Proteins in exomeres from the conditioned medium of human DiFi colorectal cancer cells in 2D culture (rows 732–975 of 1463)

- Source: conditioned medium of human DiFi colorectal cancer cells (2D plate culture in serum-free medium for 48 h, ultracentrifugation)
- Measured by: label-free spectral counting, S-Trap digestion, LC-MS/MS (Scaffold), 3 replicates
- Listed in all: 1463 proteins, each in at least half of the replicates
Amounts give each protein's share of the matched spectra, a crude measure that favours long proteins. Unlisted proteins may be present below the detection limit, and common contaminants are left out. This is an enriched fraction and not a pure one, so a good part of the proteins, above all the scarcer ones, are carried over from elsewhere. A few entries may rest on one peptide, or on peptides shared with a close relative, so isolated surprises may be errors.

Rank,Gene,Name,Amount (%),Detected in
732,MMP15,Matrix metalloproteinase-15,0.028,3/3
733,XPO4,Exportin-4,0.028,3/3
734,SEMA4B,Semaphorin-4B,0.028,3/3
735,ADAM17,Disintegrin and metalloproteinase domain-containing protein 17,0.028,3/3
736,KHDRBS1,"KH domain-containing, RNA-binding, signal transduction-associated protein 1",0.028,3/3
737,PSMB9,Proteasome subunit beta type-9,0.028,3/3
738,B3GNT3,"N-acetyllactosaminide beta-1,3-N-acetylglucosaminyltransferase 3",0.028,3/3
739,PFN1,Profilin-1,0.028,3/3
740,TXN,Thioredoxin,0.028,3/3
741,ACOT7,Cytosolic acyl coenzyme A thioester hydrolase,0.028,3/3
742,CSTF3,Cleavage stimulation factor subunit 3,0.028,3/3
743,NID1,Nidogen-1,0.028,3/3
744,RPS14,Small ribosomal subunit protein uS11,0.028,3/3
745,NAA10,N-alpha-acetyltransferase 10,0.028,3/3
746,CDC42,Cell division control protein 42 homolog,0.028,3/3
747,DDX5,Probable ATP-dependent RNA helicase DDX5,0.028,3/3
748,TSPAN6,Tetraspanin-6,0.028,3/3
749,MYO18A,Unconventional myosin-XVIIIa,0.028,3/3
750,EIF5A,Eukaryotic translation initiation factor 5A-1,0.028,3/3
751,GSTP1,Glutathione S-transferase P,0.028,3/3
752,SRSF1,Serine/arginine-rich splicing factor 1,0.028,3/3
753,RECQL,ATP-dependent DNA helicase Q1,0.028,3/3
754,PPA2,"Inorganic pyrophosphatase 2, mitochondrial",0.028,3/3
755,SEH1L,Nucleoporin SEH1,0.028,3/3
756,SNRPN,Small nuclear ribonucleoprotein-associated protein N,0.028,3/3
757,CTBP2,C-terminal-binding protein 2,0.028,3/3
758,SSBP1,"Single-stranded DNA-binding protein, mitochondrial",0.027,3/3
759,PTGFRN,Prostaglandin F2 receptor negative regulator,0.027,3/3
760,IGSF8,Immunoglobulin superfamily member 8,0.027,3/3
761,CORO1A,Coronin-1A,0.027,3/3
762,NHLRC3,NHL repeat-containing protein 3,0.027,3/3
763,VASP,Vasodilator-stimulated phosphoprotein,0.026,3/3
764,PRSS22,Brain-specific serine protease 4,0.026,3/3
765,EIF5B,Eukaryotic translation initiation factor 5B,0.026,3/3
766,EXOSC7,Exosome complex component RRP42,0.026,3/3
767,HLA-A,"HLA class I histocompatibility antigen, A alpha chain",0.026,3/3
768,EPB41L2,Band 4.1-like protein 2,0.026,3/3
769,ARF3,ADP-ribosylation factor 3,0.026,3/3
770,USO1,General vesicular transport factor p115,0.026,3/3
771,RPS18,Small ribosomal subunit protein uS13,0.026,3/3
772,SNRPD3,Small nuclear ribonucleoprotein Sm D3,0.026,3/3
773,SPR,Sepiapterin reductase,0.026,3/3
774,CCAR2,Cell cycle and apoptosis regulator protein 2,0.026,3/3
775,ISOC1,Isochorismatase domain-containing protein 1,0.026,3/3
776,GFUS,GDP-L-fucose synthase,0.026,3/3
777,NIT2,Omega-amidase NIT2,0.026,3/3
778,ETHE1,"Persulfide dioxygenase ETHE1, mitochondrial",0.026,3/3
779,DIS3,Exosome complex exonuclease RRP44,0.026,3/3
780,PRDX6,Peroxiredoxin-6,0.026,3/3
781,SEC13,Protein SEC13 homolog,0.026,3/3
782,CAMK2D,Calcium/calmodulin-dependent protein kinase type II subunit delta,0.026,3/3
783,MANBA,Beta-mannosidase,0.026,3/3
784,L1RE1,LINE-1 retrotransposable element ORF1 protein,0.026,3/3
785,ZFR,Zinc finger RNA-binding protein,0.026,3/3
786,HDGF,Hepatoma-derived growth factor,0.026,3/3
787,DRG1,Developmentally-regulated GTP-binding protein 1,0.026,3/3
788,EIF4A2,Eukaryotic initiation factor 4A-II,0.026,2/3
789,SAE1,SUMO-activating enzyme subunit 1,0.026,3/3
790,HSPE1,"10 kDa heat shock protein, mitochondrial",0.026,3/3
791,FARSA,Phenylalanine--tRNA ligase alpha subunit,0.025,3/3
792,ITGB1,Integrin beta-1,0.025,3/3
793,PCSK5,Proprotein convertase subtilisin/kexin type 5,0.025,3/3
794,TRABD2A,Metalloprotease TIKI1,0.025,3/3
795,EPHB2,Ephrin type-B receptor 2,0.025,3/3
796,PLAUR,Urokinase plasminogen activator surface receptor,0.025,3/3
797,RAB1B,Ras-related protein Rab-1B,0.025,3/3
798,ACTR1B,Beta-centractin,0.025,3/3
799,LYPLA1,Acyl-protein thioesterase 1,0.025,3/3
800,TXNL1,Thioredoxin-like protein 1,0.025,3/3
801,SEMA4D,Semaphorin-4D,0.025,3/3
802,NONO,Non-POU domain-containing octamer-binding protein,0.025,3/3
803,PPP1R7,Protein phosphatase 1 regulatory subunit 7,0.025,3/3
804,STXBP2,Syntaxin-binding protein 2,0.025,3/3
805,DDX6,Probable ATP-dependent RNA helicase DDX6,0.025,3/3
806,EIF2S2,Eukaryotic translation initiation factor 2 subunit 2,0.025,3/3
807,STRBP,Spermatid perinuclear RNA-binding protein,0.025,3/3
808,GRWD1,Glutamate-rich WD repeat-containing protein 1,0.025,3/3
809,GRHPR,Glyoxylate reductase/hydroxypyruvate reductase,0.025,3/3
810,PRPS1,Ribose-phosphate pyrophosphokinase 1,0.025,2/3
811,GNPTG,N-acetylglucosamine-1-phosphotransferase subunit gamma,0.024,3/3
812,U2AF2,Splicing factor U2AF 65 kDa subunit,0.024,3/3
813,CTPS1,CTP synthase 1,0.024,3/3
814,SUPT16H,FACT complex subunit SPT16,0.024,3/3
815,AGO2,Protein argonaute-2,0.024,3/3
816,FCGBP,IgGFc-binding protein,0.024,3/3
817,DSC2,Desmocollin-2,0.023,3/3
818,LIPG,Endothelial lipase,0.023,3/3
819,RPS11,Small ribosomal subunit protein uS17,0.023,3/3
820,ATXN10,Ataxin-10,0.023,3/3
821,NAXD,ATP-dependent (S)-NAD(P)H-hydrate dehydratase,0.023,3/3
822,HLA-C,"HLA class I histocompatibility antigen, C alpha chain",0.023,3/3
823,DHX36,ATP-dependent DNA/RNA helicase DHX36,0.023,3/3
824,PRCP,Lysosomal Pro-X carboxypeptidase,0.023,3/3
825,PPP3CA,Protein phosphatase 3 catalytic subunit alpha,0.023,3/3
826,COPS8,COP9 signalosome complex subunit 8,0.023,3/3
827,GPX2,Glutathione peroxidase 2,0.023,3/3
828,RPL22,Large ribosomal subunit protein eL22,0.023,3/3
829,SMC4,Structural maintenance of chromosomes protein 4,0.023,3/3
830,CBSL,Cystathionine beta-synthase-like protein,0.023,3/3
831,LAMP1,Lysosome-associated membrane glycoprotein 1,0.023,3/3
832,EEF1E1,Eukaryotic translation elongation factor 1 epsilon-1,0.023,3/3
833,CTSF,Cathepsin F,0.023,3/3
834,ST6GAL1,"Beta-galactoside alpha-2,6-sialyltransferase 1",0.023,3/3
835,RPS7,Small ribosomal subunit protein eS7,0.023,3/3
836,LDLR,Low-density lipoprotein receptor,0.023,3/3
837,RPA2,Replication protein A 32 kDa subunit,0.023,3/3
838,EML2,Echinoderm microtubule-associated protein-like 2,0.023,3/3
839,PPT1,Palmitoyl-protein thioesterase 1,0.023,3/3
840,AMACR,Alpha-methylacyl-CoA racemase,0.023,3/3
841,SMARCC2,SWI/SNF complex subunit SMARCC2,0.023,3/3
842,TOP2A,DNA topoisomerase 2-alpha,0.023,3/3
843,AIFM1,"Apoptosis-inducing factor 1, mitochondrial",0.023,3/3
844,SDC4,Syndecan-4,0.022,3/3
845,CDHR1,Cadherin-related family member 1,0.022,3/3
846,POLR3A,DNA-directed RNA polymerase III subunit RPC1,0.022,3/3
847,USP24,Ubiquitin carboxyl-terminal hydrolase 24,0.022,3/3
848,TSKU,Tsukushi,0.022,3/3
849,SF3A1,Splicing factor 3A subunit 1,0.022,3/3
850,RPS5,Small ribosomal subunit protein uS7,0.022,3/3
851,SEMA4G,Semaphorin-4G,0.022,3/3
852,CASP6,Caspase-6,0.022,3/3
853,VPS29,Vacuolar protein sorting-associated protein 29,0.022,3/3
854,TK1,"Thymidine kinase, cytosolic",0.022,3/3
855,SF3A2,Splicing factor 3A subunit 2,0.022,3/3
856,ADD3,Gamma-adducin,0.022,3/3
857,U2SURP,U2 snRNP-associated SURP motif-containing protein,0.022,3/3
858,RPS6,Small ribosomal subunit protein eS6,0.022,3/3
859,CUL3,Cullin-3,0.022,3/3
860,TRMT6,tRNA (adenine(58)-N(1))-methyltransferase non-catalytic subunit TRM6,0.022,3/3
861,COPS7A,COP9 signalosome complex subunit 7a,0.022,3/3
862,NUP133,Nuclear pore complex protein Nup133,0.022,3/3
863,PGM2,Phosphopentomutase,0.021,3/3
864,PARK7,Parkinson disease protein 7,0.021,3/3
865,HNRNPA1,Heterogeneous nuclear ribonucleoprotein A1,0.021,3/3
866,PCOLCE2,Procollagen C-endopeptidase enhancer 2,0.021,2/3
867,PLAU,Urokinase-type plasminogen activator,0.021,3/3
868,RPS15A,Small ribosomal subunit protein uS8,0.02,3/3
869,BABAM2,BRISC and BRCA1-A complex member 2,0.02,3/3
870,SMOC2,SPARC-related modular calcium-binding protein 2,0.02,3/3
871,DLST,"Dihydrolipoyllysine-residue succinyltransferase component of 2-oxoglutarate dehydrogenase complex, mitochondrial",0.02,3/3
872,SNRNP40,U5 small nuclear ribonucleoprotein 40 kDa protein,0.02,3/3
873,HSPA9,"Stress-70 protein, mitochondrial",0.02,3/3
874,RAB1A,Ras-related protein Rab-1A,0.02,3/3
875,PDS5B,Sister chromatid cohesion protein PDS5 homolog B,0.02,3/3
876,NUP205,Nuclear pore complex protein Nup205,0.02,3/3
877,VIRMA,Protein virilizer homolog,0.02,3/3
878,ADD1,Alpha-adducin,0.02,3/3
879,SMARCD2,SWI/SNF-related matrix-associated actin-dependent regulator of chromatin subfamily D member 2,0.02,3/3
880,MAPK1,Mitogen-activated protein kinase 1,0.02,3/3
881,RRBP1,Ribosome-binding protein 1,0.02,3/3
882,PFDN2,Prefoldin subunit 2,0.02,3/3
883,IDH2,"Isocitrate dehydrogenase [NADP], mitochondrial",0.02,3/3
884,DDX3X,ATP-dependent RNA helicase DDX3X,0.02,3/3
885,PPIB,Peptidyl-prolyl cis-trans isomerase B,0.02,3/3
886,H2AZ2,Histone H2A.V,0.02,3/3
887,DEK,Protein DEK,0.02,3/3
888,AGMAT,"Guanidino acid hydrolase, mitochondrial",0.02,3/3
889,GNS,N-acetylglucosamine-6-sulfatase,0.019,2/3
890,TGFB1,Transforming growth factor beta-1 proprotein,0.019,2/3
891,POLR1A,DNA-directed RNA polymerase I subunit RPA1,0.019,3/3
892,ARHGEF1,Rho guanine nucleotide exchange factor 1,0.019,3/3
893,SLC1A5,Neutral amino acid transporter B(0),0.019,3/3
894,NANS,N-acetylneuraminate-9-phosphate synthase,0.019,3/3
895,PCYT2,Ethanolamine-phosphate cytidylyltransferase,0.019,3/3
896,HAT1,Histone acetyltransferase type B catalytic subunit,0.019,3/3
897,DKC1,H/ACA ribonucleoprotein complex subunit DKC1,0.019,3/3
898,RPS9,Small ribosomal subunit protein uS4,0.019,3/3
899,RAC1,Ras-related C3 botulinum toxin substrate 1,0.019,3/3
900,EXOSC9,Exosome complex component RRP45,0.019,3/3
901,IPO4,Importin-4,0.019,3/3
902,TFG,Protein TFG,0.019,3/3
903,RAD50,DNA repair protein RAD50,0.019,3/3
904,BZW2,eIF5-mimic protein 1,0.019,3/3
905,KDM1A,Lysine-specific histone demethylase 1A,0.019,3/3
906,PTGES3,Prostaglandin E synthase 3,0.019,3/3
907,SCFD1,Sec1 family domain-containing protein 1,0.019,3/3
908,COPS7B,COP9 signalosome complex subunit 7b,0.018,3/3
909,TES,Testin,0.018,3/3
910,TRIM25,E3 ubiquitin/ISG15 ligase TRIM25,0.018,3/3
911,ARHGAP1,Rho GTPase-activating protein 1,0.018,3/3
912,CLU,Clusterin,0.018,3/3
913,SOD2,"Superoxide dismutase [Mn], mitochondrial",0.018,3/3
914,PURB,Transcriptional regulator protein Pur-beta,0.018,3/3
915,RPL6,Large ribosomal subunit protein eL6,0.018,3/3
916,RPP30,Ribonuclease P protein subunit p30,0.018,3/3
917,GSTO1,Glutathione S-transferase omega-1,0.018,3/3
918,SORL1,Sortilin-related receptor,0.017,2/3
919,GNE,Bifunctional UDP-N-acetylglucosamine 2-epimerase/N-acetylmannosamine kinase,0.017,2/3
920,PCID2,PCI domain-containing protein 2,0.017,3/3
921,ABRAXAS2,BRISC complex subunit Abraxas 2,0.017,3/3
922,HSD17B4,Peroxisomal multifunctional enzyme type 2,0.017,3/3
923,THOC6,THO complex subunit 6,0.017,3/3
924,ANXA2,Annexin A2,0.017,3/3
925,POLD1,DNA polymerase delta catalytic subunit,0.017,3/3
926,CPNE1,Copine-1,0.017,3/3
927,AP1S1,AP-1 complex subunit sigma-1A,0.017,3/3
928,METAP2,Methionine aminopeptidase 2,0.017,3/3
929,SEPTIN10,Septin-10,0.017,3/3
930,CPSF6,Cleavage and polyadenylation specificity factor subunit 6,0.017,3/3
931,VAT1,Synaptic vesicle membrane protein VAT-1 homolog,0.017,3/3
932,NAPA,Alpha-soluble NSF attachment protein,0.017,3/3
933,TBC1D4,TBC1 domain family member 4,0.017,3/3
934,RPLP2,Large ribosomal subunit protein P2,0.017,3/3
935,GALNT2,Polypeptide N-acetylgalactosaminyltransferase 2,0.017,3/3
936,RPL11,Large ribosomal subunit protein uL5,0.017,3/3
937,EXOSC2,Exosome complex component RRP4,0.017,3/3
938,SNRPF,Small nuclear ribonucleoprotein F,0.017,3/3
939,KLC4,Kinesin light chain 4,0.017,3/3
940,SCLY,Selenocysteine lyase,0.017,3/3
941,SRSF7,Serine/arginine-rich splicing factor 7,0.017,3/3
942,RPL30,Large ribosomal subunit protein eL30,0.017,3/3
943,KPNA2,Importin subunit alpha-1,0.017,3/3
944,BTF3,Transcription factor BTF3,0.017,3/3
945,CSTF1,Cleavage stimulation factor subunit 1,0.017,3/3
946,PRKCSH,Glucosidase 2 subunit beta,0.017,3/3
947,SF3B6,Splicing factor 3B subunit 6,0.017,3/3
948,GALE,UDP-glucose 4-epimerase,0.017,3/3
949,MACROH2A2,Core histone macro-H2A.2,0.017,3/3
950,MAN2A1,Alpha-mannosidase 2,0.017,3/3
951,FBL,rRNA 2'-O-methyltransferase fibrillarin,0.017,3/3
952,PAFAH1B3,Platelet-activating factor acetylhydrolase IB subunit alpha1,0.017,3/3
953,PTBP1,Polypyrimidine tract-binding protein 1,0.017,3/3
954,FERMT1,Fermitin family homolog 1,0.017,3/3
955,KLC2,Kinesin light chain 2,0.017,2/3
956,MFAP2,Microfibrillar-associated protein 2,0.016,3/3
957,MVP,Major vault protein,0.016,3/3
958,RPS17,Small ribosomal subunit protein eS17,0.016,3/3
959,ACP3,Prostatic acid phosphatase,0.016,3/3
960,TIMP1,Metalloproteinase inhibitor 1,0.016,3/3
961,LARGE2,Xylosyl- and glucuronyltransferase LARGE2,0.016,3/3
962,UNC45A,Protein unc-45 homolog A,0.016,3/3
963,ITM2B,Integral membrane protein 2B,0.016,3/3
964,RPL17,Large ribosomal subunit protein uL22,0.016,3/3
965,PSMD8,26S proteasome non-ATPase regulatory subunit 8,0.016,3/3
966,ESRP1,Epithelial splicing regulatory protein 1,0.016,3/3
967,ARCN1,Coatomer subunit delta,0.016,3/3
968,DNM1L,Dynamin-1-like protein,0.016,3/3
969,NUP85,Nuclear pore complex protein Nup85,0.016,3/3
970,THOC3,THO complex subunit 3,0.016,3/3
971,PAFAH1B2,Platelet-activating factor acetylhydrolase IB subunit alpha2,0.016,3/3
972,SEMA3C,Semaphorin-3C,0.015,3/3
973,DCTPP1,dCTP pyrophosphatase 1,0.015,3/3
974,MUC13,Mucin-13,0.015,3/3
975,CTSV,Cathepsin L2,0.015,3/3